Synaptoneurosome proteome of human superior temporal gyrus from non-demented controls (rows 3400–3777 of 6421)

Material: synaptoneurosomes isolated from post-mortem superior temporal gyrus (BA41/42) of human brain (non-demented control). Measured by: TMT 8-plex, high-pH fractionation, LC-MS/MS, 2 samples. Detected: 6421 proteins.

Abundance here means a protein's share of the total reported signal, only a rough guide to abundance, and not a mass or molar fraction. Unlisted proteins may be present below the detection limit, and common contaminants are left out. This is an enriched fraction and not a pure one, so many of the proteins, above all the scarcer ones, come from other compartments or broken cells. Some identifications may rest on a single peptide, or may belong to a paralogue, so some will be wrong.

symbol	description	amount (ppm)	usual location
CASTOR2	Cytosolic arginine sensor for mTORC1 subunit 2	46	cytoplasm and cytosol
PABPC4	Polyadenylate-binding protein 4	46	cytoplasm
HNRNPDL	Heterogeneous nuclear ribonucleoprotein D-like	46	nucleus and cytoplasm
MRS2	Magnesium transporter MRS2 homolog, mitochondrial	46	mitochondrion
C6orf136	Uncharacterized protein C6orf136	46	
RTN2	Reticulon-2	46	endoplasmic reticulum and sarcoplasmic reticulum membrane
ISCA2	Iron-sulfur cluster assembly 2 homolog, mitochondrial	46	mitochondrion
MARS2	Methionine--tRNA ligase, mitochondrial	46	mitochondrion
CDIPT	CDP-diacylglycerol--inositol 3-phosphatidyltransferase	46	endoplasmic reticulum and cell membrane
PPP1CC	Serine/threonine-protein phosphatase PP1-gamma catalytic subunit	46	cytoplasm and nucleus
MCEE	Methylmalonyl-CoA epimerase, mitochondrial	46	mitochondrion
SNX14	Sorting nexin-14	46	lysosome and late endosome membrane
BRINP2	BMP/retinoic acid-inducible neural-specific protein 2	46	secreted
ELMOD2	ELMO domain-containing protein 2	46	
GCLM	Glutamate--cysteine ligase regulatory subunit	46	
FARS2	Phenylalanine--tRNA ligase, mitochondrial	46	mitochondrion
MRPL39	Large ribosomal subunit protein mL39	46	mitochondrion
EWSR1	RNA-binding protein EWS	46	nucleus and cytoplasm
H3-3A	Histone H3.3	46	nucleus and chromosome
TRIM46	Tripartite motif-containing protein 46	45	cell projection and axon
SELENOF	Selenoprotein F	45	endoplasmic reticulum
GOLGA4	Golgin subfamily A member 4	45	cytoplasm and Golgi
COPG2	Coatomer subunit gamma-2	45	cytoplasm and cytosol
APLP2	Amyloid beta precursor like protein 2	45	cell membrane and nucleus
ARPP19	cAMP-regulated phosphoprotein 19	45	cytoplasm
TAGLN	Transgelin	45	cytoplasm
LPCAT4	Lysophospholipid acyltransferase LPCAT4	45	endoplasmic reticulum
PITPNC1	Cytoplasmic phosphatidylinositol transfer protein 1	45	cytoplasm
LRRTM1	Leucine-rich repeat transmembrane neuronal protein 1	45	cell membrane and postsynaptic cell membrane
CLCN7	H(+)/Cl(-) exchange transporter 7	45	lysosome
LDAH	Lipid droplet-associated hydrolase	45	lipid droplet and endoplasmic reticulum
CLCN4	H(+)/Cl(-) exchange transporter 4	45	early endosome membrane and late endosome membrane
SNTB2	Beta-2-syntrophin	45	membrane and cytoplasmic vesicle
ANO6	Anoctamin-6	45	cell membrane
CARS2	Probable cysteine--tRNA ligase, mitochondrial	45	mitochondrion
HSPA13	Heat shock 70 kDa protein 13	45	microsome and endoplasmic reticulum
DHTKD1	2-oxoadipate dehydrogenase complex component E1	45	mitochondrion
DPY19L1	Protein C-mannosyl-transferase DPY19L1	45	endoplasmic reticulum
DNAJC16	DnaJ (Hsp40) homolog, subfamily C, member 16, isoform CRA_a	45	
TICAM2/TMED7	TIR domain-containing adapter molecule 2	45	cytoplasm and Golgi
MACROD2	ADP-ribose glycohydrolase MACROD2	45	nucleus
FHIP1B	FHF complex subunit HOOK-interacting protein 1B	45	
FOXRED1	FAD-dependent oxidoreductase domain-containing protein 1	45	mitochondrion
SLC20A2	Sodium-dependent phosphate transporter 2	45	cell membrane and apical cell membrane
PDK1	[Pyruvate dehydrogenase (acetyl-transferring)] kinase isozyme 1, mitochondrial	45	mitochondrion
DPP7	Dipeptidyl peptidase 2	44	lysosome and cytoplasmic vesicle
SYNM	Synemin	44	cytoplasm and cytoskeleton
TWF1	Twinfilin-1	44	cytoplasm and cytoskeleton
TXNDC12	Thioredoxin domain-containing protein 12	44	endoplasmic reticulum
MTPAP	Poly(A) RNA polymerase, mitochondrial	44	cytoplasm and mitochondrion
BORCS7	BLOC-1-related complex subunit 7	44	lysosome
PSMD9	26S proteasome non-ATPase regulatory subunit 9	44	
AKAP7	A-kinase anchor protein 7 isoforms alpha and beta	44	lateral cell membrane and apical cell membrane
DNAJB12	DnaJ homolog subfamily B member 12	44	endoplasmic reticulum and nucleus
LRFN3	Leucine-rich repeat and fibronectin type-III domain-containing protein 3	44	cell membrane and cell projection
PSME2	Proteasome activator complex subunit 2	44	
CNNM3	Metal transporter CNNM3	44	cell membrane
SERAC1	Protein SERAC1	44	mitochondrion and endoplasmic reticulum
NSMF	NMDA receptor synaptonuclear signaling and neuronal migration factor	44	nucleus and cytoplasm
DECR2	Peroxisomal 2,4-dienoyl-CoA reductase [(3E)-enoyl-CoA-producing]	44	peroxisome
C9orf72	Guanine nucleotide exchange factor C9orf72	44	cytoplasm and nucleus
RPL18	Large ribosomal subunit protein eL18	44	cytoplasm and cytosol
CHMP2B	Charged multivesicular body protein 2b	44	cytoplasm and cytosol
METTL26	Methyltransferase-like 26	44	
HPX	Hemopexin	44	secreted
SULT1A1/SULT1A2	Sulfotransferase 1A1	44	cytoplasm
PRPSAP2	Phosphoribosyl pyrophosphate synthase-associated protein 2	44	
SST	Somatostatin	44	secreted
KCNA1	Potassium voltage-gated channel subfamily A member 1	44	cell membrane and membrane
NAA35	N-alpha-acetyltransferase 35, NatC auxiliary subunit	44	cytoplasm
CDC37L1	Hsp90 co-chaperone Cdc37-like 1	44	cytoplasm
SELENOO	Protein adenylyltransferase SelO, mitochondrial	44	mitochondrion
SLC2A1	Solute carrier family 2, facilitated glucose transporter member 1	44	cell membrane and melanosome
USP46	Ubiquitin carboxyl-terminal hydrolase 46	44	cytoplasm
RPL36AL/RPL36A	Ribosomal protein eL42-like	44	cytoplasm
LIN7C	Protein lin-7 homolog C	43	cell membrane and basolateral cell membrane
FAM241B	Protein FAM241B	43	membrane
MTFR1L	Mitochondrial fission regulator 1-like	43	mitochondrion
PSMD10	26S proteasome non-ATPase regulatory subunit 10	43	cytoplasm and nucleus
ATP11A	Phospholipid-transporting ATPase IH	43	cell membrane and early endosome
MPP3	MAGUK p55 subfamily member 3	43	cell membrane and apical cell membrane
FBXO7	F-box only protein 7	43	cytoplasm and nucleus
PPP2R2B	Serine/threonine-protein phosphatase 2A 55 kDa regulatory subunit B beta isoform	43	cytoplasm and cytoskeleton
NUDT21	Cleavage and polyadenylation specificity factor subunit 5	43	nucleus and cytoplasm
ARSA	Arylsulfatase A	43	endoplasmic reticulum and lysosome
STX17	Syntaxin-17	43	endoplasmic reticulum and smooth endoplasmic reticulum membrane
SURF6	Surfeit locus protein 6	43	nucleus and nucleoplasm
SEZ6L2	Seizure 6-like protein 2	43	cell membrane and endoplasmic reticulum
SPATS2L	SPATS2-like protein	43	cytoplasm and nucleus
GBF1	Golgi-specific brefeldin A-resistance guanine nucleotide exchange factor 1	43	Golgi and endoplasmic reticulum
RAB33B	Ras-related protein Rab-33B	43	Golgi and preautophagosomal structure membrane
SCAMP4	Secretory carrier-associated membrane protein 4	43	membrane
DGKH	Diacylglycerol kinase eta	43	cytoplasm and cell membrane
EIF6	Eukaryotic translation initiation factor 6	43	cytoplasm and nucleus
CLDND1	Claudin domain-containing protein 1	43	
DDR1	Epithelial discoidin domain-containing receptor 1	43	cell membrane and secreted
SRPK2	SRSF protein kinase 2	43	cytoplasm and nucleus
PGBD5	PiggyBac transposable element-derived protein 5	43	nucleus
CPT1C	Palmitoyl thioesterase CPT1C	43	cell projection and dendrite
TECPR2	Tectonin beta-propeller repeat-containing protein 2	43	
LRRK1	Leucine-rich repeat serine/threonine-protein kinase 1	43	cytoplasm and cell membrane
ERLIN1	Erlin-1	43	endoplasmic reticulum
SLC41A3	Solute carrier family 41 member 3	43	mitochondrion
PORCN	Protein-serine O-palmitoleoyltransferase porcupine	43	endoplasmic reticulum
S100A16	Protein S100-A16	43	nucleus and nucleolus
PKIA	cAMP-dependent protein kinase inhibitor alpha	43	
TIGAR	Fructose-2,6-bisphosphatase TIGAR	43	cytoplasm and nucleus
ACOT8	Acyl-coenzyme A thioesterase 8	43	peroxisome
GABRA4	Gamma-aminobutyric acid receptor subunit alpha-4	43	cell membrane and postsynaptic cell membrane
STRIP1	Striatin-interacting protein 1	42	cytoplasm
TGOLN2	Trans-Golgi network integral membrane protein 2	42	cell membrane and Golgi
ANKRD28	Serine/threonine-protein phosphatase 6 regulatory ankyrin repeat subunit A	42	nucleus and nucleoplasm
UBFD1	Ubiquitin domain-containing protein UBFD1	42	
RP2	Protein XRP2	42	cell membrane and cell projection
ABHD17B	Alpha/beta hydrolase domain-containing protein 17B	42	cell membrane and recycling endosome membrane
MOCS3	Adenylyltransferase and sulfurtransferase MOCS3	42	cytoplasm and cytosol
PCBD2	Pterin-4-alpha-carbinolamine dehydratase 2	42	
MGST1	Microsomal glutathione S-transferase 1	42	endoplasmic reticulum and mitochondrion
CUL4A	Cullin-4A	42	
PPP1R14C	Protein phosphatase 1 regulatory subunit 14C	42	cytoplasm and membrane
STT3B	Dolichyl-diphosphooligosaccharide--protein glycosyltransferase subunit STT3B	42	endoplasmic reticulum
CP	Ceruloplasmin	42	
SLC39A12	Zinc transporter ZIP12	42	membrane
CCDC88C	Protein Daple	42	cytoplasm and cell junction
KCNJ4	Inward rectifier potassium channel 4	42	cell membrane and postsynaptic cell membrane
MOB1B/MOB1A	MOB kinase activator 1B	42	cytoplasm and nucleus
G3BP2	Ras GTPase-activating protein-binding protein 2	42	cytoplasm and stress granule
LCLAT1	Lysocardiolipin acyltransferase 1	42	endoplasmic reticulum
LRRC8C/LRRC8E	Volume-regulated anion channel subunit LRRC8C	42	cell membrane and endoplasmic reticulum
USP30	Ubiquitin carboxyl-terminal hydrolase 30	42	mitochondrion
TMEM167A	Protein kish-A	42	Golgi
TCEAL2	Transcription elongation factor A protein-like 2	42	nucleus
AMPD3	AMP deaminase 3	42	
TBCC	Tubulin-specific chaperone C	42	cytoplasm
SPR	Sepiapterin reductase	42	cytoplasm
LAMP5	Lysosome-associated membrane glycoprotein 5	41	cell membrane and cytoplasmic vesicle
PYROXD1	Pyridine nucleotide-disulfide oxidoreductase domain-containing protein 1	41	nucleus and cytoplasm
CYP46A1	Cholesterol 24-hydroxylase	41	endoplasmic reticulum and microsome membrane
DEFA3/DEFA1	Neutrophil defensin 3	41	secreted
DEPDC5	GATOR1 complex protein DEPDC5	41	lysosome and cytoplasm
PDCD6	Programmed cell death protein 6	41	endoplasmic reticulum and cytoplasmic vesicle
BRI3BP/ARHGEF17	BRI3-binding protein	41	mitochondrion
CIAO1	Probable cytosolic iron-sulfur protein assembly protein CIAO1	41	cytoplasm
ICAM1	Intercellular adhesion molecule 1	41	membrane
DAZAP1	DAZ-associated protein 1	41	cytoplasm and nucleus
VPS25	Vacuolar protein-sorting-associated protein 25	41	cytoplasm and endosome membrane
LETMD1	LETM1 domain-containing protein 1	41	mitochondrion and nucleus
ZYG11B	Protein zyg-11 homolog B	41	cytoplasm
GGPS1	Geranylgeranyl pyrophosphate synthase	41	cytoplasm and perinuclear region
LIMK1	LIM domain kinase 1	41	cytoplasm and nucleus
KCNT1	Potassium channel subfamily T member 1	41	cell membrane
CLPTM1L	Lipid scramblase CLPTM1L	41	endoplasmic reticulum
NLRX1	NLR family member X1	41	mitochondrion
RHOT2	Mitochondrial Rho GTPase 2	41	mitochondrion
PPM1L	Protein phosphatase 1L	41	membrane
Q53YY1	cDNA FLJ53950, highly similar to Angiotensinogen	41	
HDHD3	Haloacid dehalogenase-like hydrolase domain containing 3, isoform CRA_a	41	
ELP3	Elongator complex protein 3	41	cytoplasm and nucleus
TBC1D4	TBC1 domain family member 4	41	cytoplasm
RIMS3	Regulating synaptic membrane exocytosis protein 3	41	synapse
NECTIN2	Nectin-2	41	cell membrane
DNPH1	5-hydroxymethyl-dUMP N-hydrolase	41	cytoplasm and nucleus
PIP4P2	Type 2 phosphatidylinositol 4,5-bisphosphate 4-phosphatase	41	late endosome membrane and lysosome
SF1	Splicing factor 1	41	nucleus
MRPL43	Large ribosomal subunit protein mL43	41	mitochondrion
KIRREL3	Kin of IRRE-like protein 3	41	cell membrane and secreted
RABGGTB	Geranylgeranyl transferase type-2 subunit beta	41	
CSMD1	CUB and sushi domain-containing protein 1	41	membrane
RAB31	Ras-related protein Rab-31	40	Golgi and early endosome
AASDHPPT	L-aminoadipate-semialdehyde dehydrogenase-phosphopantetheinyl transferase	40	cytoplasm and cytosol
CLMN	Calmin	40	membrane
REXO2	Oligoribonuclease, mitochondrial	40	mitochondrion and cytoplasm
EMC3	ER membrane protein complex subunit 3	40	endoplasmic reticulum
SMAD4	Mothers against decapentaplegic homolog 4	40	cytoplasm and nucleus
C17orf75	Protein Njmu-R1	40	Golgi and cytoplasmic vesicle
EFHD1	EF-hand domain-containing protein D1	40	mitochondrion
MX1	Interferon-induced GTP-binding protein Mx1	40	cytoplasm and endoplasmic reticulum
TUBGCP2	Gamma-tubulin complex component 2	40	cytoplasm and cytoskeleton
ISOC1	Isochorismatase domain-containing protein 1	40	
PIR	Pirin	40	nucleus and cytoplasm
PHKA1	Phosphorylase b kinase regulatory subunit alpha, skeletal muscle isoform	40	cell membrane
SETD3	Actin-histidine N-methyltransferase	40	cytoplasm and nucleus
KCTD4	BTB/POZ domain-containing protein KCTD4	40	
UBQLN4	Ubiquilin-4	40	nucleus and cytoplasm
JAK2	Tyrosine-protein kinase JAK2	40	endomembrane system and cytoplasm
STAT6	Signal transducer and activator of transcription 6	40	cytoplasm and nucleus
LYST	Lysosomal-trafficking regulator	40	cytoplasm
ELAC2	Zinc phosphodiesterase ELAC protein 2	40	mitochondrion and nucleus
RPS17	Small ribosomal subunit protein eS17	40	cytoplasm and nucleus
CTTNBP2	Cortactin-binding protein 2	40	cytoplasm and cell cortex
PTPRE	Receptor-type tyrosine-protein phosphatase epsilon	40	cell membrane and cytoplasm
SH3PXD2B	SH3 and PX domain-containing protein 2B	40	cytoplasm and cell projection
ANO10	Anoctamin-10	40	cell membrane
PBDC1	Protein PBDC1	40	
CDH6	Cadherin-6	40	cell membrane
EPDR1	Mammalian ependymin-related protein 1	40	lysosome and secreted
PPP1R16B	Protein phosphatase 1 regulatory inhibitor subunit 16B	40	cell membrane and nucleus
KIF3C	Kinesin-like protein	40	
PDZD8	PDZ domain-containing protein 8	39	endoplasmic reticulum
LYRM4	LYR motif-containing protein 4	39	mitochondrion and nucleus
VPS41	Vacuolar protein sorting-associated protein 41 homolog	39	endosome membrane and late endosome membrane
CD63	CD63 antigen	39	cell membrane and lysosome
B3KP11	cDNA FLJ30909 fis, clone FEBRA2006165, highly similar to Neuroligin-4, X-linked	39	
FAM107B	Protein FAM107B	39	
TRIM36	E3 ubiquitin-protein ligase TRIM36	39	cytoplasm and cytoplasmic vesicle
CBARP	Voltage-dependent calcium channel beta subunit-associated regulatory protein	39	cytoplasmic vesicle and secretory vesicle
RAB13	Ras-related protein Rab-13	39	cell membrane and cytoplasmic vesicle membrane
PCNT	Pericentrin	39	cytoplasm and cytoskeleton
PHAF1	Phagosome assembly factor 1	39	cytoplasm and preautophagosomal structure
NOLC1	Nucleolar and coiled-body phosphoprotein 1	39	nucleus and nucleolus
ITPK1	Inositol-tetrakisphosphate 1-kinase	39	
FNBP1L	Formin-binding protein 1-like	39	cytoplasm and cytoskeleton
TFE3	Transcription factor E3	39	cytoplasm and cytosol
RPS20	Small ribosomal subunit protein uS10	39	cytoplasm
MRPL41	Large ribosomal subunit protein mL41	39	mitochondrion
ASTN2	Astrotactin-2	39	membrane and perikaryon
TTPAL	Alpha-tocopherol transfer protein-like	39	
NUP93	Nuclear pore complex protein Nup93	39	nucleus and nuclear pore complex
LGALS7	Galectin-7	39	cytoplasm and nucleus
PPIH	Peptidyl-prolyl cis-trans isomerase H	39	nucleus and cytoplasm
EIF2B2	Translation initiation factor eIF2B subunit beta	39	cytoplasm and cytosol
COQ6	Ubiquinone biosynthesis monooxygenase COQ6, mitochondrial	39	mitochondrion and Golgi
PCNP	PEST proteolytic signal-containing nuclear protein	39	nucleus
RNF170	E3 ubiquitin-protein ligase RNF170	39	endoplasmic reticulum
LRFN2	Leucine-rich repeat and fibronectin type-III domain-containing protein 2	39	membrane and synapse
CTSZ	Cathepsin Z	39	lysosome
VWA1	von Willebrand factor A domain-containing protein 1	39	secreted and extracellular space
EIF3G	Eukaryotic translation initiation factor 3 subunit G	39	cytoplasm and nucleus
ADSL	Adenylosuccinate lyase	39	
APBA2	Amyloid-beta A4 precursor protein-binding family A member 2	39	
KLHL22	Kelch-like protein 22	39	cytoplasm and cytosol
GOLPH3	Golgi phosphoprotein 3	38	Golgi and mitochondrion
GMPPB	Mannose-1-phosphate guanylyltransferase catalytic subunit beta	38	cytoplasm
RNF31	E3 ubiquitin-protein ligase RNF31	38	cytoplasm
PVALB	Parvalbumin alpha	38	
MRPL38	Large ribosomal subunit protein mL38	38	mitochondrion
XPO4	Exportin-4	38	cytoplasm and nucleus
ADAM11	Disintegrin and metalloproteinase domain-containing protein 11	38	presynaptic cell membrane and perikaryon
TMEM160	Transmembrane protein 160	38	mitochondrion
AKT1	RAC-alpha serine/threonine-protein kinase	38	cytoplasm and nucleus
ASPSCR1	Tether containing UBX domain for GLUT4	38	endomembrane system and endoplasmic reticulum
STON2	Stonin-2	38	cytoplasm and membrane
AGPAT1	1-acyl-sn-glycerol-3-phosphate acyltransferase alpha	38	endoplasmic reticulum
SNAP23	Synaptosomal-associated protein 23	38	cell membrane and synapse
DTNB	Dystrobrevin beta	38	cytoplasm and postsynaptic density
SEMA4A	Semaphorin-4A	38	cell membrane
RGS20	Regulator of G-protein signaling 20	38	membrane and nucleus
MTM1	Myotubularin	38	cytoplasm and cell membrane
GRK6	G protein-coupled receptor kinase 6	38	membrane
TUSC3	Dolichyl-diphosphooligosaccharide--protein glycosyltransferase subunit TUSC3	38	endoplasmic reticulum
PTN	Pleiotrophin	38	secreted
KANK1	KN motif and ankyrin repeat domain-containing protein 1	38	cytoplasm and cell cortex
ZC3H15	Zinc finger CCCH domain-containing protein 15	38	cytoplasm and nucleus
PMM2	Phosphomannomutase 2	38	cytoplasm
S100A9	Protein S100-A9	38	secreted and cytoplasm
OSBP2	Oxysterol-binding protein 2	38	membrane and cytoplasmic vesicle
SGPL1	Sphingosine-1-phosphate lyase 1	38	endoplasmic reticulum
SYT13	Synaptotagmin-13	38	membrane
LYRM9	LYR motif-containing protein 9	38	
FGF1	Fibroblast growth factor 1	38	secreted and cytoplasm
A8K6S3	cDNA FLJ77570, highly similar to Homo sapiens pleckstrin homology domain containing, family C (with FERM domain) member 1 (PLEKHC1), mRNA	38	
MAN2C1	Alpha-mannosidase 2C1	38	cytoplasm
NOVA2	RNA-binding protein Nova-2	38	nucleus
RAB3IP	Rab-3A-interacting protein	38	cytoplasm and nucleus
KRAS	GTPase KRas	38	cell membrane and endomembrane system
HDGFL2	Hepatoma-derived growth factor-related protein 2	38	nucleus and cytoplasm
GADD45GIP1	Large ribosomal subunit protein mL64	38	mitochondrion and nucleus
MYO9A	Unconventional myosin-IXa	38	membrane and cytoplasm
GPRASP2	G-protein coupled receptor-associated sorting protein 2	38	
ANKRD17	Ankyrin repeat domain-containing protein 17	38	cytoplasm and nucleus
ANXA3	Annexin A3	38	
PAG1	Phosphoprotein associated with glycosphingolipid-enriched microdomains 1	38	cell membrane
ITGB4	Integrin beta-4	38	cell membrane and cell junction
GABRA2	Gamma-aminobutyric acid receptor subunit alpha-2	37	postsynaptic cell membrane and cell membrane
KLHL11	Kelch-like protein 11	37	
CUL7	Cullin-7	37	cytoplasm and cytoskeleton
FGFR2-AHCYL1	Adenosylhomocysteinase	37	
RBP7	Retinoid-binding protein 7	37	cytoplasm
COG7	Conserved oligomeric Golgi complex subunit 7	37	Golgi
PNMA2	Paraneoplastic antigen Ma2	37	nucleus and nucleolus
FHL2	Four and a half LIM domains protein 2	37	cytoplasm and nucleus
IGF2R	Cation-independent mannose-6-phosphate receptor	37	Golgi and endosome membrane
RPL31	Large ribosomal subunit protein eL31	37	cytoplasm
CORO6	Coronin-6	37	
TMEM63C	Osmosensitive cation channel TMEM63C	37	endoplasmic reticulum and cell membrane
SCRN3	Secernin-3	37	
ARHGEF9	Rho guanine nucleotide exchange factor 9	37	cytoplasm and postsynaptic density
LGALS8	Galectin-8	37	cytoplasmic vesicle and cytoplasm
HACE1	E3 ubiquitin-protein ligase HACE1	37	Golgi and cytoplasm
PAK5	Serine/threonine-protein kinase PAK 5	37	mitochondrion and cytoplasm
AUP1	Lipid droplet-regulating VLDL assembly factor AUP1	37	endoplasmic reticulum and lipid droplet
METTL13	eEF1A lysine and N-terminal methyltransferase	37	cytoplasm and nucleus
BEGAIN	Brain-enriched guanylate kinase-associated protein	37	cytoplasm and membrane
TTC9C	Tetratricopeptide repeat protein 9C	37	
KPNA4	Importin subunit alpha-3	37	cytoplasm and nucleus
DDRGK1	DDRGK domain-containing protein 1	37	endoplasmic reticulum
ANP32B	Acidic leucine-rich nuclear phosphoprotein 32 family member B	37	nucleus and cytoplasm
FXYD7	FXYD domain-containing ion transport regulator 7	37	
ASNS	Asparagine synthetase [glutamine-hydrolyzing]	37	
PSMF1	Proteasome inhibitor PI31 subunit	37	cytoplasm and endoplasmic reticulum
ANKRD13D	Ankyrin repeat domain-containing protein 13D	37	cell membrane and late endosome
HDAC2	Histone deacetylase 2	37	nucleus and cytoplasm
TNS1	Tensin-1	37	cell surface and cell junction
GLUD2	Glutamate dehydrogenase 2, mitochondrial	37	mitochondrion
ERLEC1	Endoplasmic reticulum lectin 1	37	endoplasmic reticulum
B7Z2X6	cDNA FLJ52145, highly similar to G-protein coupled receptor family C group 5 member B	37	
VSIG8	V-set and immunoglobulin domain-containing protein 8	37	
CYP27A1	Sterol 26-hydroxylase, mitochondrial	37	mitochondrion
ECI1	Enoyl-CoA delta isomerase 1, mitochondrial	37	mitochondrion
TMEFF2	Tomoregulin-2	37	membrane and secreted
LSM6	U6 snRNA-associated Sm-like protein LSm6	37	cytoplasm and nucleus
SCRN2	Secernin-2	36	
RIMOC1	RAB7A-interacting MON1-CCZ1 complex subunit 1	36	cytoplasm and cytosol
FTL	Ferritin light chain	36	cytoplasmic vesicle and autophagosome
TMEM68	DGAT1/2-independent enzyme synthesizing storage lipids	36	endoplasmic reticulum
IGHG2	Immunoglobulin heavy constant gamma 2	36	secreted and cell membrane
UNK	RING finger protein unkempt homolog	36	cytoplasm
MAP4K5	Mitogen-activated protein kinase kinase kinase kinase 5	36	cytoplasm
CCDC43	Coiled-coil domain-containing protein 43	36	
SCFD2	Sec1 family domain-containing protein 2	36	
LSM4	U6 snRNA-associated Sm-like protein LSm4	36	nucleus
AFTPH	Aftiphilin	36	cytoplasm and perinuclear region
CYP4F11	Cytochrome P450 4F11	36	endoplasmic reticulum and microsome membrane
SPRYD4	SPRY domain-containing protein 4	36	
AP1S1	AP-1 complex subunit sigma-1A	36	Golgi and cytoplasmic vesicle membrane
PLCH1	1-phosphatidylinositol 4,5-bisphosphate phosphodiesterase eta-1	36	cytoplasm and membrane
KIAA1191	Putative monooxygenase p33MONOX	36	cytoplasm
COL1A2	Collagen alpha-2(I) chain	36	secreted and extracellular space
ACTL6B	Actin-like protein 6B	36	nucleus
ITGA6	Integrin alpha-6	36	cell membrane
BIRC6	Dual E2 ubiquitin-conjugating enzyme/E3 ubiquitin-protein ligase BIRC6	36	Golgi and endosome
TMEM106B	Transmembrane protein 106B	36	late endosome membrane and lysosome
LAMP1	Lysosome-associated membrane glycoprotein 1	36	lysosome and endosome membrane
DENND4C	DENN domain-containing protein 4C	36	cytoplasmic vesicle membrane and cell membrane
TMCO1	Calcium load-activated calcium channel	36	endoplasmic reticulum and Golgi
FNTA	Protein farnesyltransferase/geranylgeranyltransferase type-1 subunit alpha	36	
EPHX2	Bifunctional epoxide hydrolase 2	36	cytoplasm and peroxisome
TMEM43	Transmembrane protein 43	36	endoplasmic reticulum and nucleus
ZER1	Protein zer-1 homolog	36	
BIRC2	Baculoviral IAP repeat-containing protein 2	36	cytoplasm and nucleus
RETREG2	Reticulophagy regulator 2	36	endoplasmic reticulum
MEGF9	Multiple epidermal growth factor-like domains protein 9	36	membrane
DHRS7B	Dehydrogenase/reductase SDR family member 7B	36	endoplasmic reticulum
RAP2C	Ras-related protein Rap-2c	36	cytoplasm and recycling endosome membrane
GGT1/GGT3P	Glutathione hydrolase 1 proenzyme	36	cell membrane
CNOT3	CCR4-NOT transcription complex subunit 3	36	cytoplasm and nucleus
BSDC1	BSD domain-containing protein 1	36	
VAMP7	Vesicle-associated membrane protein 7	36	cytoplasmic vesicle and secretory vesicle membrane
ART3	Ecto-ADP-ribosyltransferase 3	36	cell membrane
MTR	Methionine synthase	36	cytoplasm
ABCF3	ATP-binding cassette sub-family F member 3	36	
STARD10	START domain-containing protein 10	36	cell projection and cilium
RBP4	Retinol-binding protein 4	36	secreted
SLC12A9	Solute carrier family 12 member 9	36	cell membrane and lysosome
WWOX	WW domain-containing oxidoreductase	36	cytoplasm and nucleus
KIAA1671	Uncharacterized protein KIAA1671	36	
SLC7A8	Large neutral amino acids transporter small subunit 2	36	cell membrane and basolateral cell membrane
MTCL2	Microtubule cross-linking factor 2	36	cytoplasm and cytoskeleton
MTUS2	Microtubule-associated tumor suppressor candidate 2	36	cytoplasm and cytoskeleton
SLC6A15	Sodium-dependent neutral amino acid transporter B(0)AT2	35	membrane
COG4	Conserved oligomeric Golgi complex subunit 4	35	cytoplasm and cytosol
NTNG2	Netrin-G2	35	cell membrane
TM9SF2	Transmembrane 9 superfamily member 2	35	endosome membrane and Golgi
F8W031	DUF3456 domain-containing protein	35	
DPM1	Dolichol-phosphate mannosyltransferase subunit 1	35	endoplasmic reticulum
BTN2A1	Butyrophilin subfamily 2 member A1	35	membrane
SPOCK3	Testican-3	35	secreted and extracellular space
GGH	Gamma-glutamyl hydrolase	35	secreted and extracellular space
NOL3	Nucleolar protein 3	35	nucleus and nucleolus
FCER1G	High affinity immunoglobulin epsilon receptor subunit gamma	35	cell membrane
KIDINS220	Kinase D-interacting substrate of 220 kDa	35	membrane and late endosome
SLC4A8	Electroneutral sodium bicarbonate exchanger 1	35	apical cell membrane and basolateral cell membrane
TMEM143	Transmembrane protein 143	35	membrane
STARD13	StAR-related lipid transfer protein 13	35	cytoplasm and membrane
NETO1	Neuropilin and tolloid-like protein 1	35	cell membrane and postsynaptic density membrane
FGFR1OP2	FGFR1 oncogene partner 2	35	cytoplasm
SPOCK2	Testican-2	35	secreted and extracellular space
MRPL3	Large ribosomal subunit protein uL3m	35	mitochondrion